# capza1b (F-actin-capping protein subunit alpha), Danio rerio

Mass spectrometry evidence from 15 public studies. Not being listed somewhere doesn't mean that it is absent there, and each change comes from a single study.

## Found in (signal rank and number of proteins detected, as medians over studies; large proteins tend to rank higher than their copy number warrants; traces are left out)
  larval trunk — rank 440 of 5700 (1 study)
  atrium — rank 510 of 5300 (1 study)
  ventricle — rank 610 of 5000 (1 study)
  telencephalon — rank 290 of 700 (1 study)
  larva — rank 660 of 3700 (2 studies, 490 to 830)
  tectum and habenula — rank 320 of 720 (1 study)
  PAC2 cells — rank 960 of 6400 (1 study)
  sperm — rank 870 of 4700 (1 study)
  embryo — rank 670 of 2700 (2 studies, 490 to 840)
  endothelial cells — rank 720 of 2000 (1 study)
  medulla oblongata — rank 390 of 580 (1 study)
  heart — rank 600 of 1200 (1 study)
  liver — rank 1500 of 5200 (1 study)
  eye — rank 1200 of 2700 (1 study)
  gastrointestinal tract — rank 1200 of 1700 (1 study)

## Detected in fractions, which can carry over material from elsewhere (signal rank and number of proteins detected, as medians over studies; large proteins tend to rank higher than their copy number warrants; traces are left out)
  lens, cortex — rank 470 of 1600 (1 study)

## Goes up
  bbs1 knockout vs wild type [whole eyes of adult zebrafish]: 4.4-fold (n=4)